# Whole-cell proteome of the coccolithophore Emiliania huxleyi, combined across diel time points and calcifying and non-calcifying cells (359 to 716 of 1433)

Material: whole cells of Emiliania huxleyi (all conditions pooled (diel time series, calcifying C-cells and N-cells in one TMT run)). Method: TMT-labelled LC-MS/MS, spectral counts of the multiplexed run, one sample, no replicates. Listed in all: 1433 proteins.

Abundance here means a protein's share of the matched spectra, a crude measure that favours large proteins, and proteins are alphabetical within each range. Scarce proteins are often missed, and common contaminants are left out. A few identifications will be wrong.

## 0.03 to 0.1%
gene_name	protein_name
A0A7S3RT45	GTP-binding nuclear protein
A0A7S3S1R9	phosphoglucomutase (alpha-D-glucose-1,6-bisphosphate-dependent)
AAT1	Aspartate aminotransferase
ACC-3	Propionyl-CoA carboxylase beta chain, mitochondrial
ALDH10	Putative mitochondrial aldehyde dehydrogenase
AP2A-1	AP-2 complex subunit alpha
AP2M	Adaptor protein complex 2 subunit mu
atpE	ATP synthase epsilon chain, chloroplastic
CDKA	Cdc2-like protein serine/threonine kinase
COPB1-1b	Coatomer subunit beta
CPO	coproporphyrinogen oxidase
EHUX00137_LOCUS10093	Thioredoxin domain-containing protein
EHUX00137_LOCUS1011	PDZ domain-containing protein
EHUX00137_LOCUS10171	P-type Ca(2+) transporter
EHUX00137_LOCUS10427	Glutaredoxin domain-containing protein
EHUX00137_LOCUS12025	peptidylprolyl isomerase
EHUX00137_LOCUS12214	Light harvesting protein
EHUX00137_LOCUS12246	High light inducible protein
EHUX00137_LOCUS12249	Uncharacterized protein
EHUX00137_LOCUS12356	Aspartate aminotransferase
EHUX00137_LOCUS12764	Light harvesting protein
EHUX00137_LOCUS12997	Uncharacterized protein
EHUX00137_LOCUS13017	TauD/TfdA-like domain-containing protein
EHUX00137_LOCUS13197	isoleucine--tRNA ligase
EHUX00137_LOCUS13455	Oxidoreductase FAD/NAD(P)-binding domain-containing protein
EHUX00137_LOCUS13888	Protein translocase subunit SecA
EHUX00137_LOCUS14265	ATP phosphoribosyltransferase
EHUX00137_LOCUS14346	Tryptophan--tRNA ligase, cytoplasmic
EHUX00137_LOCUS14781	3-isopropylmalate dehydratase
EHUX00137_LOCUS15013	Uncharacterized protein
EHUX00137_LOCUS15054	Proteasome alpha-type subunits domain-containing protein
EHUX00137_LOCUS15060	Uncharacterized protein
EHUX00137_LOCUS15489	plant cystathionine gamma-synthase
EHUX00137_LOCUS15497	MSP domain-containing protein
EHUX00137_LOCUS15566	PCI domain-containing protein
EHUX00137_LOCUS1596	Lysine 2,3-aminomutase
EHUX00137_LOCUS16087	Cell division protein FtsZ
EHUX00137_LOCUS16500	MHD domain-containing protein
EHUX00137_LOCUS16569	50S ribosomal protein L5, chloroplastic
EHUX00137_LOCUS17130	Mitogen-activated protein kinase
EHUX00137_LOCUS17703	Propionyl-CoA carboxylase
EHUX00137_LOCUS18327	Small ribosomal subunit protein uS15 N-terminal domain-containing protein
EHUX00137_LOCUS18953	Probable threonine--tRNA ligase, cytoplasmic
EHUX00137_LOCUS19137	adenylate kinase
EHUX00137_LOCUS19251	Eukaryotic translation initiation factor 3 subunit 7
EHUX00137_LOCUS19320	Uncharacterized protein
EHUX00137_LOCUS19422	FAD-binding domain-containing protein
EHUX00137_LOCUS19442	Chorismate synthase
EHUX00137_LOCUS19632	Proteasome subunit alpha type
EHUX00137_LOCUS20242	protochlorophyllide reductase
EHUX00137_LOCUS20652	Uncharacterized protein
EHUX00137_LOCUS21022	peptidylprolyl isomerase
EHUX00137_LOCUS22403	Light harvesting protein
EHUX00137_LOCUS22427	ATP-dependent Clp protease proteolytic subunit
EHUX00137_LOCUS2250	GUN4-like domain-containing protein
EHUX00137_LOCUS22772	Uncharacterized protein
EHUX00137_LOCUS22786	Light harvesting protein
EHUX00137_LOCUS22997	cysteine--tRNA ligase
EHUX00137_LOCUS23690	Nucleoid-associated protein
EHUX00137_LOCUS24345	Uncharacterized protein
EHUX00137_LOCUS24564	Uncharacterized protein
EHUX00137_LOCUS24786	FAD-binding FR-type domain-containing protein
EHUX00137_LOCUS24814	FAS1 domain-containing protein
EHUX00137_LOCUS24962	Uncharacterized protein
EHUX00137_LOCUS25029	60S ribosomal protein L27
EHUX00137_LOCUS25544	CNNM transmembrane domain-containing protein
EHUX00137_LOCUS25557	Uncharacterized protein
EHUX00137_LOCUS2596	CTP synthase
EHUX00137_LOCUS26161	asparagine--tRNA ligase
EHUX00137_LOCUS26173	NAD(P) transhydrogenase, mitochondrial
EHUX00137_LOCUS2678	isoleucine--tRNA ligase
EHUX00137_LOCUS26826	O-methyltransferase domain-containing protein
EHUX00137_LOCUS27115	CSD domain-containing protein
EHUX00137_LOCUS27132	HMG box domain-containing protein
EHUX00137_LOCUS27147	Uncharacterized protein
EHUX00137_LOCUS29619	Uncharacterized protein
EHUX00137_LOCUS30587	Plastid lipid-associated protein/fibrillin conserved domain-containing protein
EHUX00137_LOCUS30623	Transglutaminase-like domain-containing protein
EHUX00137_LOCUS3154	Malate dehydrogenase
EHUX00137_LOCUS31555	Proteasome activator PA28 C-terminal domain-containing protein
EHUX00137_LOCUS3169	Uncharacterized protein
EHUX00137_LOCUS31755	Myosin motor domain-containing protein
EHUX00137_LOCUS32208	MPN domain-containing protein
EHUX00137_LOCUS32325	Bromo domain-containing protein
EHUX00137_LOCUS32511	MPN domain-containing protein
EHUX00137_LOCUS33488	Calcineurin-like phosphoesterase domain-containing protein
EHUX00137_LOCUS33847	Elongation factor Tu
EHUX00137_LOCUS34223	Malonyl-CoA:ACP transacylase (MAT) domain-containing protein
EHUX00137_LOCUS34297	Uncharacterized protein
EHUX00137_LOCUS34418	oligopeptidase A
EHUX00137_LOCUS34647	Branched-chain-amino-acid transaminase
EHUX00137_LOCUS34669	Nitrite/Sulfite reductase ferredoxin-like domain-containing protein
EHUX00137_LOCUS34671	Ferredoxin--nitrite reductase, chloroplastic
EHUX00137_LOCUS35088	Adenylate kinase active site lid domain-containing protein
EHUX00137_LOCUS35571	Obg-like ATPase homolog
EHUX00137_LOCUS36326	PCI domain-containing protein
EHUX00137_LOCUS36643	Uncharacterized protein
EHUX00137_LOCUS37318	Uncharacterized protein
EHUX00137_LOCUS37737	Light harvesting protein
EHUX00137_LOCUS37742	Guanylate-binding protein N-terminal domain-containing protein
EHUX00137_LOCUS38008	Glucosamine/galactosamine-6-phosphate isomerase domain-containing protein
EHUX00137_LOCUS38117	Importin N-terminal domain-containing protein
EHUX00137_LOCUS38281	Proteasome subunit alpha type
EHUX00137_LOCUS38911	Uncharacterized protein
EHUX00137_LOCUS39024	FKBP3 basic tilted helix bundle domain-containing protein
EHUX00137_LOCUS40009	Peptidase S49 domain-containing protein
EHUX00137_LOCUS40055	acetyl-CoA C-acetyltransferase
EHUX00137_LOCUS40745	Ubiquinol-cytochrome C reductase complex 14kD subunit
EHUX00137_LOCUS41121	Uncharacterized protein
EHUX00137_LOCUS41600	glutamate--tRNA ligase
EHUX00137_LOCUS41621	Histidine kinase/HSP90-like ATPase domain-containing protein
EHUX00137_LOCUS41950	SAP domain-containing protein
EHUX00137_LOCUS42335	ANK_REP_REGION domain-containing protein
EHUX00137_LOCUS42412	Light harvesting protein
EHUX00137_LOCUS42428	Light harvesting protein
EHUX00137_LOCUS42492	pyruvate dehydrogenase (acetyl-transferring)
EHUX00137_LOCUS42505	Uncharacterized protein
EHUX00137_LOCUS43118	4-hydroxy-tetrahydrodipicolinate synthase
EHUX00137_LOCUS43638	Phospho-2-dehydro-3-deoxyheptonate aldolase
EHUX00137_LOCUS43899	Uncharacterized protein
EHUX00137_LOCUS43947	Uncharacterized protein
EHUX00137_LOCUS44703	20 kDa chaperonin, chloroplastic
EHUX00137_LOCUS44726	Serine hydroxymethyltransferase
EHUX00137_LOCUS45	acetyl-CoA C-acyltransferase
EHUX00137_LOCUS45500	Cytochrome c domain-containing protein
EHUX00137_LOCUS45618	Light harvesting protein
EHUX00137_LOCUS46077	Importin N-terminal domain-containing protein
EHUX00137_LOCUS46314	Uncharacterized protein
EHUX00137_LOCUS46373	glycerol-3-phosphate dehydrogenase
EHUX00137_LOCUS46378	Ribosomal protein eL8/eL30/eS12/Gadd45 domain-containing protein
EHUX00137_LOCUS46392	Fructose-bisphosphatase
EHUX00137_LOCUS47585	Uncharacterized protein
EHUX00137_LOCUS48276	50S ribosomal protein L9, chloroplastic
EHUX00137_LOCUS48440	thermospermine synthase
EHUX00137_LOCUS5176	Isochorismatase-like domain-containing protein
EHUX00137_LOCUS625	methylcrotonoyl-CoA carboxylase
EHUX00137_LOCUS6303	Nicotinamide phosphoribosyltransferase
EHUX00137_LOCUS7193	Dihydrolipoamide acetyltransferase component of pyruvate dehydrogenase complex
EHUX00137_LOCUS7307	S5 DRBM domain-containing protein
EHUX00137_LOCUS7615	Uncharacterized protein
EHUX00137_LOCUS7966	pyridoxal 5'-phosphate synthase (glutamine hydrolyzing)
EHUX00137_LOCUS8124	Uroporphyrinogen decarboxylase
EHUX00137_LOCUS8360	Uncharacterized protein
EHUX00137_LOCUS8379	Carrier domain-containing protein
EHUX00137_LOCUS9418	Proteasome subunit alpha type
EHUX00137_LOCUS9507	Endoplasmic reticulum resident protein 29 C-terminal domain-containing protein
EMIHUDRAFT_100149	Uncharacterized protein
EMIHUDRAFT_100546	Uncharacterized protein
EMIHUDRAFT_104191	Uncharacterized protein
EMIHUDRAFT_108568	NAD-dependent epimerase/dehydratase domain-containing protein
EMIHUDRAFT_109999	CCT-theta
EMIHUDRAFT_113752	protochlorophyllide reductase
EMIHUDRAFT_115562	Clp R domain-containing protein
EMIHUDRAFT_119128	Thioredoxin domain-containing protein
EMIHUDRAFT_198360	J domain-containing protein
EMIHUDRAFT_198889	Uncharacterized protein
EMIHUDRAFT_202168	ubiquitinyl hydrolase 1
EMIHUDRAFT_205373	Uncharacterized protein
EMIHUDRAFT_208774	HMG box domain-containing protein
EMIHUDRAFT_220887	HMG box domain-containing protein
EMIHUDRAFT_223054	60S ribosomal protein L7a
EMIHUDRAFT_240483	Uncharacterized protein
EMIHUDRAFT_351999	60S ribosomal protein L32
EMIHUDRAFT_353558	Long chain acyl-CoA synthetase
EMIHUDRAFT_356928	60S ribosomal protein L38
EMIHUDRAFT_359239	Pyruvate dehydrogenase E1 component subunit alpha
EMIHUDRAFT_361748	Eukaryotic translation initiation factor 5A
EMIHUDRAFT_361941	Proteasome subunit beta
EMIHUDRAFT_363565	Histone H2A
EMIHUDRAFT_363772	SAM domain-containing protein
EMIHUDRAFT_363813	Peptidyl-prolyl cis-trans isomerase
EMIHUDRAFT_365759	Uncharacterized protein
EMIHUDRAFT_370690	Stage V sporulation protein S
EMIHUDRAFT_414143	Peptidyl-prolyl cis-trans isomerase
EMIHUDRAFT_414165	Uncharacterized protein
EMIHUDRAFT_415737	COP9 signalosome complex subunit 4
EMIHUDRAFT_415968	inorganic diphosphatase
EMIHUDRAFT_416006	Glutamyl-tRNA synthetase
EMIHUDRAFT_416466	Large ribosomal subunit protein eL22
EMIHUDRAFT_417113	Blue (type 1) copper domain-containing protein
EMIHUDRAFT_417170	methionine--tRNA ligase
EMIHUDRAFT_417649	Alpha subunit of succinate-CoA ligase
EMIHUDRAFT_418190	Pentapeptide repeat-containing protein
EMIHUDRAFT_418599	arginine--tRNA ligase
EMIHUDRAFT_419034	PRP1 splicing factor N-terminal domain-containing protein
EMIHUDRAFT_419394	RRM domain-containing protein
EMIHUDRAFT_420028	60S ribosomal protein L18a
EMIHUDRAFT_420632	2-oxoglutarate reductase
EMIHUDRAFT_420966	eRF1/Pelota-like N-terminal domain-containing protein
EMIHUDRAFT_421349	Importin subunit alpha
EMIHUDRAFT_422288	RNA helicase
EMIHUDRAFT_423002	Uncharacterized protein
EMIHUDRAFT_423492	Glycolipid transfer protein domain-containing protein
EMIHUDRAFT_423817	phosphoribosylaminoimidazolesuccinocarboxamide synthase
EMIHUDRAFT_424731	Uncharacterized protein
EMIHUDRAFT_425718	T-complex protein 1 subunit epsilon
EMIHUDRAFT_425780	Ubiquitin-activating enzyme E1 C-terminal domain-containing protein
EMIHUDRAFT_426543	lysine--tRNA ligase
EMIHUDRAFT_426730	Glutamine amidotransferase domain-containing protein
EMIHUDRAFT_428796	60S ribosomal protein L35A
EMIHUDRAFT_429767	Branched-chain amino acid aminotransferase
EMIHUDRAFT_431117	GrpE protein homolog
EMIHUDRAFT_431800	DUF4399 domain-containing protein
EMIHUDRAFT_431858	SAM domain-containing protein
EMIHUDRAFT_431908	STI1 domain-containing protein
EMIHUDRAFT_432334	phenylalanine--tRNA ligase
EMIHUDRAFT_432610	Uncharacterized protein
EMIHUDRAFT_432900	Peptidyl-prolyl cis-trans isomerase
EMIHUDRAFT_433093	Plectin/eS10 N-terminal domain-containing protein
EMIHUDRAFT_433371	Uncharacterized protein
EMIHUDRAFT_433662	NAD(P)-binding domain-containing protein
EMIHUDRAFT_434018	Fructose-1,6-bisphosphatase, cytosolic
EMIHUDRAFT_434249	Mitochondrial carrier protein
EMIHUDRAFT_434457	Large ribosomal subunit protein uL18c
EMIHUDRAFT_434598	SKP1-like protein
EMIHUDRAFT_435143	Prohibitin
EMIHUDRAFT_435303	Uncharacterized protein
EMIHUDRAFT_435400	acetyl-CoA C-acyltransferase
EMIHUDRAFT_435430	C2 domain-containing protein
EMIHUDRAFT_435504	EF-hand domain-containing protein
EMIHUDRAFT_435908	histidine--tRNA ligase
EMIHUDRAFT_435983	Uncharacterized protein
EMIHUDRAFT_436140	Band 7 domain-containing protein
EMIHUDRAFT_436239	60S ribosomal protein L21
EMIHUDRAFT_437270	Mitochondrial carrier protein
EMIHUDRAFT_437335	inorganic diphosphatase
EMIHUDRAFT_437431	Uncharacterized protein
EMIHUDRAFT_437834	Glyceraldehyde 3-phosphate dehydrogenase
EMIHUDRAFT_437926	Isobutyryl-CoA dehydrogenase, mitochondrial
EMIHUDRAFT_438269	Nascent polypeptide-associated complex subunit beta
EMIHUDRAFT_438398	Small ribosomal subunit protein eS1
EMIHUDRAFT_438455	fumarate hydratase
EMIHUDRAFT_438537	Uncharacterized protein
EMIHUDRAFT_438899	AAA+ ATPase domain-containing protein
EMIHUDRAFT_439085	DJ-1/PfpI domain-containing protein
EMIHUDRAFT_439544	Uncharacterized protein
EMIHUDRAFT_440259	FAD-binding domain-containing protein
EMIHUDRAFT_440786	1-deoxy-D-xylulose-5-phosphate synthase
EMIHUDRAFT_441261	Peptidyl-prolyl cis-trans isomerase
EMIHUDRAFT_441326	SHOCT domain-containing protein
EMIHUDRAFT_442322	PCI domain-containing protein
EMIHUDRAFT_444406	40S ribosomal protein S17
EMIHUDRAFT_445648	peptidylprolyl isomerase
EMIHUDRAFT_446353	Sulfotransferase domain-containing protein
EMIHUDRAFT_446899	Uncharacterized protein
EMIHUDRAFT_447448	Uncharacterized protein
EMIHUDRAFT_447541	Hsp70-interacting protein N-terminal domain-containing protein
EMIHUDRAFT_447689	CSD domain-containing protein
EMIHUDRAFT_447960	Uncharacterized protein
EMIHUDRAFT_448062	Delta-aminolevulinic acid dehydratase
EMIHUDRAFT_448908	Dihydrolipoamide acetyltransferase component of pyruvate dehydrogenase complex
EMIHUDRAFT_449195	Uncharacterized protein
EMIHUDRAFT_450514	succinate dehydrogenase
EMIHUDRAFT_451447	T-complex protein 1 subunit alpha
EMIHUDRAFT_451669	Photosystem II Psb27 protein
EMIHUDRAFT_451926	RNA helicase
EMIHUDRAFT_452918	Vesicle-fusing ATPase
EMIHUDRAFT_453257	Plastid lipid-associated protein/fibrillin conserved domain-containing protein
EMIHUDRAFT_453508	phenylalanine--tRNA ligase
EMIHUDRAFT_453823	Putative mitochondrial elongation factor
EMIHUDRAFT_454560	threonine ammonia-lyase
EMIHUDRAFT_456186	Uncharacterized protein
EMIHUDRAFT_456187	26S proteasome regulatory subunit 7-like OB domain-containing protein
EMIHUDRAFT_456239	Uncharacterized protein
EMIHUDRAFT_456273	Uncharacterized protein
EMIHUDRAFT_456563	Phosphoglycerate mutase
EMIHUDRAFT_456589	AAA+ ATPase domain-containing protein
EMIHUDRAFT_456826	DNA sliding clamp PCNA
EMIHUDRAFT_457256	START domain-containing protein
EMIHUDRAFT_457279	Uncharacterized protein
EMIHUDRAFT_457670	Large ribosomal subunit protein uL15/eL18 domain-containing protein
EMIHUDRAFT_458270	Uncharacterized protein
EMIHUDRAFT_460004	Cytochrome b-c1 complex subunit Rieske, mitochondrial
EMIHUDRAFT_460946	Amino acid transporter transmembrane domain-containing protein
EMIHUDRAFT_461019	protein disulfide-isomerase
EMIHUDRAFT_461962	Nodulation protein E
EMIHUDRAFT_462569	Alanine--tRNA ligase
EMIHUDRAFT_462980	formate--tetrahydrofolate ligase
EMIHUDRAFT_463191	Uncharacterized protein
EMIHUDRAFT_463324	T-complex protein 1 subunit delta
EMIHUDRAFT_463569	Uncharacterized protein
EMIHUDRAFT_463777	Uncharacterized protein
EMIHUDRAFT_464599	Glucokinase
EMIHUDRAFT_464758	Cysteinyl-tRNA ligase anticodon binding domain-containing protein
EMIHUDRAFT_464773	Uncharacterized protein
EMIHUDRAFT_465079	Leucine-rich repeat-containing N-terminal plant-type domain-containing protein
EMIHUDRAFT_465241	AMP-dependent synthetase/ligase domain-containing protein
EMIHUDRAFT_465242	Phage shock protein A
EMIHUDRAFT_465373	CobW C-terminal domain-containing protein
EMIHUDRAFT_465631	polyribonucleotide nucleotidyltransferase
EMIHUDRAFT_465924	Uncharacterized protein
EMIHUDRAFT_466266	Adenylyl cyclase-associated protein
EMIHUDRAFT_467805	Uncharacterized protein
EMIHUDRAFT_468689	3-isopropylmalate dehydrogenase
EMIHUDRAFT_51173	RRM domain-containing protein
EMIHUDRAFT_60978	nucleoside-diphosphate kinase
EMIHUDRAFT_62303	Dihydrolipoamide acetyltransferase component of pyruvate dehydrogenase complex
EMIHUDRAFT_62317	protein-synthesizing GTPase
EMIHUDRAFT_64409	Mitochondrial import inner membrane translocase subunit
EMIHUDRAFT_68429	ABC transporter protein
EMIHUDRAFT_69838	Uncharacterized protein
EMIHUDRAFT_70323	Pyruvate kinase
EMIHUDRAFT_71492	Mitochondrial carrier protein
EMIHUDRAFT_73141	Uncharacterized protein
EMIHUDRAFT_95284	EF-hand domain-containing protein
EMIHUDRAFT_95543	Uncharacterized protein
EMIHUDRAFT_98480	Uncharacterized protein
FKB-3	peptidylprolyl isomerase
FKB-4	peptidylprolyl isomerase
Gamma_CA_1	Gamma carbonic anhydrase
GAPN	Succinate-semialdehyde dehydrogenase, mitochondrial
GGPS	Geranylgeranyl pyrophosphate synthase
Lhcf16_2	Light harvesting protein
Lhcf17	Light harvesting protein
Lhcf18	Light harvesting protein
Lhcf19_1	Light harvesting protein
Lhcf2	Light harvesting protein
Lhcf20_2	Light harvesting protein
Lhcf23	Light harvesting protein
Lhcf29	Light harvesting protein
Lhcf31	Light harvesting protein
Lhcf40	Light harvesting protein
Lhcf4_2	Light harvesting protein
Lhcf5	Light harvesting protein
Lhcf62	Light harvesting protein
Lhcf7	Light harvesting protein
MAP1	Membrane aminopeptidase I
minD	Putative septum site-determining protein MinD
MPMT1	Protoporphyrin IX methyltransferase
NCKX2	Na+/Ca2+-K+ exchanger
PEPCK_1	phosphoenolpyruvate carboxykinase (ATP)
PKS3	Polyketide synthase
psaC	Photosystem I iron-sulfur center
psaF	Photosystem I reaction center subunit III
psbE	Cytochrome b559 subunit alpha
R1B771	threonine--tRNA ligase
R1BVC1	RRM domain-containing protein
R1C0E9	Choline transporter-like protein
R1EN26	Uncharacterized protein
R1FEU5	KOW domain-containing protein
rpl2	Large ribosomal subunit protein uL2c
rpl21	Large ribosomal subunit protein bL21c
rpl22	Large ribosomal subunit protein uL22c
rpl23	Large ribosomal subunit protein uL23c
rpoA	DNA-directed RNA polymerase subunit alpha
rps10	Small ribosomal subunit protein uS10c
rps11	Small ribosomal subunit protein uS11c
rps13	Small ribosomal subunit protein uS13c
rps5	Small ribosomal subunit protein uS5c
rps8	Small ribosomal subunit protein uS8c
Sar1a-2	Sar1 GTPase
SEP1	Thioredoxin reductase SEP1
SQD1	Sulfolipid biosynthesis protein
TGD	dTDP-glucose 4,6-dehydratase
UROD1	Uroporphyrinogen decarboxylase
ycf39	Hypothetical chloroplast RF39
ycf46	Uncharacterized AAA domain-containing protein ycf46
ycf80	Hypothetical chloroplast RF80